Junctophilin-2 (JPH2) in Homo sapiens

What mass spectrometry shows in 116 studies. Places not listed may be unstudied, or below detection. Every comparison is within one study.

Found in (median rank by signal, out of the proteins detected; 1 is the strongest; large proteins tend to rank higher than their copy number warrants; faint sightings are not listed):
* right atrial appendage: rank 270 of 3900 (1 study)
* muscle-tendon tissue: rank 620 of 3000 (1 study)
* right atrium: rank 850 of 5200 (2 studies, 630 to 1100)
* interventricular septum: rank 930 of 5400 (1 study)
* left ventricle: rank 1000 of 5000 (5 studies, 980 to 1300)
* colon submucosa/wall: rank 790 of 3000 (1 study)
* left atrium: rank 1000 of 5300 (1 study)
* skeletal muscle: rank 660 of 2000 (16 studies, middle half 590 to 930)
* left atrial appendage: rank 750 of 2200 (1 study)
* skeletal muscle fibers: rank 760 of 2200 (7 studies, 600 to 820)
* myocardium: rank 900 of 2800 (1 study)
* soleus muscle: rank 1200 of 4700 (2 studies, 820 to 1500)
* iPSC-derived cardiomyocytes: rank 1200 of 4600 (6 studies, 610 to 7100)
* heart left ventricle: rank 980 of 3100 (5 studies, 390 to 1800)
* heart: rank 1100 of 3500 (4 studies, 640 to 1200)
* cardiac microtissues: rank 980 of 2800 (1 study)
* cardiac organoids: rank 1500 of 5200 (2 studies, 1200 to 1800)
* type 2 skeletal muscle fibers: rank 940 of 1900 (1 study)
* fibroblasts (Homo sapiens with Murine respirovirus): rank 1900 of 7300 (1 study)
* thoracic aorta: rank 1900 of 6800 (1 study)
* iPSC-derived cardiac cells: rank 2000 of 6800 (1 study)
* type 1 skeletal muscle fibers: rank 1000 of 1900 (1 study)
* tumor: rank 2100 of 6200 (1 study)
* left ventricle myocardium: rank 1400 of 2700 (2 studies)
* myotubes: rank 1400 of 2500 (1 study)
* glioma stem cells: rank 2000 of 5300 (2 studies, 1400 to 2700)
* astrocytes: rank 2300 of 5600 (1 study)
* urinary bladder: rank 2100 of 4600 (1 study)
* iPSC-derived cardioids: rank 2200 of 4600 (1 study)
* glioblastoma stem cells: rank 1600 of 2500 (1 study)
* stem cell-derived cardiomyocyte aggregates: rank 2000 of 4000 (1 study)
* femoral artery: rank 2000 of 3600 (1 study)
* right ventricle myocardium: rank 1800 of 2600 (1 study)
* Hs 578T cells: rank 2700 of 5800 (1 study)
* fibroblasts: rank 3300 of 7000 (2 studies, 2000 to 4500)
* ARPE-19 cells: rank 3600 of 8300 (1 study)
* HFFF-TERT fibroblasts (Homo sapiens with Human betaherpesvirus 5): rank 3200 of 6200 (1 study)
* trophoblast stem cells: rank 2600 of 4400 (1 study)
* iPSC-derived astrocytes: rank 3100 of 6100 (2 studies, 3000 to 3300)
* nasal mucosa: rank 2700 of 4000 (1 study)
* astrocytes (Homo sapiens with Human immunodeficiency virus 1 with Severe acute respiratory syndrome coronavirus 2): rank 3200 of 5600 (1 study)
* HFFF2 cells: rank 3500 of 6700 (1 study)
* astrocytes (Homo sapiens with Severe acute respiratory syndrome coronavirus 2): rank 3200 of 5600 (1 study)
* dermal fibroblasts: rank 3300 of 5800 (2 studies, 3200 to 3300)
* BT-20 cells: rank 4100 of 8100 (1 study)
* HFFF-TERT fibroblasts (Homo sapiens with human cytomegalovirus): rank 3700 of 5800 (1 study)
* KURAMOCHI cells: rank 3500 of 5100 (1 study)
* SNU-423 cells: rank 4400 of 6600 (1 study)
* SU.86.86 cells: rank 4900 of 7900 (1 study)
* fibroblasts (Homo sapiens with Human betaherpesvirus 5): rank 4600 of 6900 (1 study)
* 1BR3-hTERT cells: rank 5000 of 7400 (1 study)
* HMC3 cells: rank 5300 of 8100 (2 studies, 5200 to 5500)
* head and neck squamous cell carcinoma tumor: rank 5800 of 9200 (1 study)
* MDA-MB-468 cells: rank 6900 of 11000 (1 study)

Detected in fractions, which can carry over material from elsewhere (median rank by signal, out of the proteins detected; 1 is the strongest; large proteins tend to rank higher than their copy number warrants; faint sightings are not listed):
* myotubes, culture medium: rank 640 of 2500 (1 study)
* glioblastoma cells, mitochondria-associated membranes: rank 2000 of 7500 (1 study)

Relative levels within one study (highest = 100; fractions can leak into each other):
* pleura cancer cell lines 100, bone cancer cell lines 28, urinary tract cancer cells 25, central nervous system cancer cell lines 23, down to endometrium cancer cell lines 5
* HCC1954 cells 100, HCC1937 cells 88, HCC1569 cells 82, HCC1187 cells 76, down to MCF7 cells 27
* BT-20 cells 100, MDA-MB-157 cells 91, SUM149PT cells 74, T47D cells 63, down to MCF7 cells 24
* HCC1937 cells 100, MDA-MB-468 cells 98, HCC2157 cells 73, BT-549 cells 71, down to SUM185PE cells 47

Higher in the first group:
* gefitinib (48 h) vs untreated, both with control siRNA, in human A431 epidermoid carcinoma cells: 1.3-fold (n=3)
* gefitinib (48 h) vs untreated, both with BCL6 siRNA, in human A431 epidermoid carcinoma cells: 1.4-fold (n=3)
* osteogenic induction for 14 days vs growth medium (day 0), mock control cells, in human ASC/TERT1 adipose-derived mesenchymal stem cells carrying an empty vector: quantified only in mock day 14 (n=3)
* hESC-macrophage engraftment vs no macrophages, day 14, in engineered cardiac microtissues from human embryonic stem cell-derived cardiomyocytes and fibroblasts: 1.5-fold (n=9)
* neoplastic parenchyma vs histologically healthy acinar parenchyma, in microdissected parenchymal regions of pancreas from pancreatic ductal adenocarcinoma patients: 12-fold (n=9)
* induced hepatocytes vs iPSCs, both control, in induced hepatocytes differentiated from human iPSCs in culture vs human induced pluripotent stem cells: quantified only in iHep control (n=5)
* day 60 vs day 5 of maturation, wild type, in human iPSC-derived cardiomyocytes: 100-fold (n=3)
* day 60 vs day 5 of maturation, cTnC D65A mutant, in human iPSC-derived cardiomyocytes: 17-fold (n=3)
* day 17 of differentiation vs day 0, in human induced pluripotent stem cells differentiated into keratinocytes in culture: 1.7-fold (n=5)
* passage 0 vs day 17 of differentiation, in human induced pluripotent stem cells differentiated into keratinocytes in culture: 1.5-fold (n=5)
* TGF-β for 48 h (samples labelled tgfb_1ug) vs untreated, in primary human kidney proximal tubular epithelial cells (hTECs) expanded in culture: 1.4-fold (n=3)
* TGF-β for 48 h (samples labelled tgfb_2ug) vs untreated, in primary human kidney proximal tubular epithelial cells (hTECs) expanded in culture: 1.3-fold (n=3)
* differentiation day 2 (48 h) vs proliferating myoblasts (day -1), in immortalized human KM155C25 skeletal muscle satellite cells: 1.6-fold (n=3)
* differentiation day 3 (72 h) vs proliferating myoblasts (day -1), in immortalized human KM155C25 skeletal muscle satellite cells: 2.5-fold (n=3)
* differentiation day 4 (96 h) vs proliferating myoblasts (day -1), in immortalized human KM155C25 skeletal muscle satellite cells: 3.8-fold (n=3)
* IGF1 supplementation vs none, day 3 of differentiation, in primary human myotubes differentiated in culture from skeletal muscle myoblasts in serum-free medium: 1.5-fold (n=4)
* day 10 vs day 1 of differentiation, without IGF1, in primary human myotubes differentiated in culture from skeletal muscle myoblasts in serum-free medium: 3.5-fold (n=4)
* day 10 vs day 1 of differentiation, with IGF1, in primary human myotubes differentiated in culture from skeletal muscle myoblasts in serum-free medium: 3.2-fold (n=4)
* CTCF degradation by IAA (48 h) vs untreated, in human SEM B-cell acute lymphoblastic leukemia cells carrying an auxin-inducible degron on CTCF: 1.5-fold (n=3)
* aging vs control, in human WI-38 fibroblast cells: 3.8-fold

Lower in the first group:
* adrenocortical tumour vs normal adrenal tissue, in adrenal gland tissue from children: 2.3-fold (n=32)
* SARS-CoV-2 infection vs mock, in primary human brain astrocytes cultured from healthy cortical tissue: 2.1-fold (n=3)
* HIV-1 and SARS-CoV-2 co-infection vs mock, in primary human brain astrocytes cultured from healthy cortical tissue: 2.1-fold (n=3)
* 5 µM FRB44 vs untreated, in patient-derived GNS166 glioma stem cells cultured as adherent neural stem cell cultures: 1.5-fold (n=4)
* 5 µM FRB56 vs untreated, in patient-derived GNS166 glioma stem cells cultured as adherent neural stem cell cultures: 1.6-fold (n=4)
* large cell carcinoma vs adenocarcinoma, in early-stage non-small cell lung cancer tumours: 1.4-fold (n=22)
* enlarged cells vs contact-inhibited cells, both in palbociclib for 6 days, in human RPE1 cells arrested in G1 with palbociclib: 1.9-fold (n=3)
* 10 µM TBBPA vs DMSO (8 days), in in vitro differentiated human SGBS adipocytes: 3.7-fold (n=4)
* differentiation for 10 days vs undifferentiated, wild type, in human SH-SY5Y neuroblastoma cells: 1.7-fold (n=3)
* TBXT-inhibiting DARPin D4 vs control DARPin E3_5, both with non-targeting sgRNA, in human UM-Chor1 chordoma cells expressing Cas9: 2.9-fold (n=3)
* TBXT-inhibiting DARPin D4 vs control DARPin E3_5, both with IGFBP3 knockout, in human UM-Chor1 chordoma cells expressing Cas9: 2.6-fold (n=3)

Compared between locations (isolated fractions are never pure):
* fast-twitch vs slow-twitch fibers, before training, in Homo sapiens skeletal muscle fibers: 1.5-fold higher (n=5)
* type 2 vs type 1 fibres, before training, in Homo sapiens: 1.5-fold higher (n=5)

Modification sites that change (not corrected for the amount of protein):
* S162 phosphorylation (Q9BR39): DYRK1B-SFB overexpression (doxycycline, 36 h) vs DYRK1B control line, in human RPE1 epithelial cells: 2.8-fold higher (n=2)
* S185 phosphorylation (Q9BR39): 10% serum (10 min) vs untreated, in human HaCaT cells: 2.5-fold higher (n=4)
* S238 phosphorylation (Q9BR39): DYRK1B-SFB overexpression (doxycycline, 36 h) vs DYRK1B control line, in human RPE1 epithelial cells: 1.3-fold lower (n=2)
* S238 phosphorylation (Q9BR39): DYRK1A(WT)-SFB overexpression vs parental, in human RPE-1 retinal pigment epithelial cells: 2.4-fold higher (n=4)
* S238 phosphorylation (Q9BR39): kinase-dead DYRK1A(K188R)-SFB vs wild-type DYRK1A-SFB overexpression, in human RPE-1 retinal pigment epithelial cells: 2.5-fold lower (n=4)
* S469 phosphorylation (Q9BR39): DYRK1B-SFB overexpression (doxycycline, 36 h) vs DYRK1B control line, in human RPE1 epithelial cells: 2-fold higher (n=2)
* S469 phosphorylation (Q9BR39): DYRK1A(WT)-SFB overexpression vs parental, in human RPE-1 retinal pigment epithelial cells: 2.5-fold higher (n=4)
* S469 phosphorylation (Q9BR39): kinase-dead DYRK1A(K188R)-SFB vs wild-type DYRK1A-SFB overexpression, in human RPE-1 retinal pigment epithelial cells: 2.8-fold lower (n=4)
* S469 phosphorylation (Q9BR39): 2 µM rosiglitazone vs solvent control, in differentiated human SGBS adipocytes at day 12: quantified only in solvent (n=4)
* S469 phosphorylation (Q9BR39): differentiated adipocytes (solvent) vs preadipocytes, in differentiated human SGBS adipocytes at day 12 vs human SGBS preadipocytes: quantified only in solvent (n=4)
* S469 phosphorylation (Q9BR39): LB-100 (4 µM, 12 h) vs untreated, in human SW-480 colorectal adenocarcinoma cells: 2.2-fold lower (n=4)
* S486 phosphorylation (Q9BR39): 10% serum (10 min) vs untreated, in human ML-1 cells: 3.1-fold lower (n=4)
* S486 phosphorylation (Q9BR39): DYRK1B-SFB overexpression (doxycycline, 36 h) vs DYRK1B control line, in human RPE1 epithelial cells: 1.3-fold higher (n=2)
* S486 phosphorylation (Q9BR39): 2 µM rosiglitazone vs solvent control, in differentiated human SGBS adipocytes at day 12: 9.5-fold lower (n=4)
* S486 phosphorylation (Q9BR39): differentiated adipocytes (solvent) vs preadipocytes, in differentiated human SGBS adipocytes at day 12 vs human SGBS preadipocytes: 13-fold higher (n=4)
* T490 phosphorylation (Q9BR39): monkeypox virus infection (24 h) vs mock, in human foreskin fibroblast HFF-1 cells: 1.6-fold lower (n=5)
* T490 phosphorylation (Q9BR39): 10% serum (10 min) vs untreated, in human ML-1 cells: 3.1-fold lower (n=4)
* T490 phosphorylation (Q9BR39): DYRK1A(WT)-SFB overexpression vs parental, in human RPE-1 retinal pigment epithelial cells: 2.3-fold higher (n=4)
* T490 phosphorylation (Q9BR39): kinase-dead DYRK1A(K188R)-SFB vs wild-type DYRK1A-SFB overexpression, in human RPE-1 retinal pigment epithelial cells: 2.6-fold lower (n=4)
* T490 phosphorylation (Q9BR39): 2 µM rosiglitazone vs solvent control, in differentiated human SGBS adipocytes at day 12: 12-fold lower (n=4)
* T490 phosphorylation (Q9BR39): differentiated adipocytes (solvent) vs preadipocytes, in differentiated human SGBS adipocytes at day 12 vs human SGBS preadipocytes: 22-fold higher (n=4)
* T525 phosphorylation (Q9BR39): DYRK1B-SFB overexpression (doxycycline, 36 h) vs DYRK1B control line, in human RPE1 epithelial cells: 3.9-fold higher (n=2)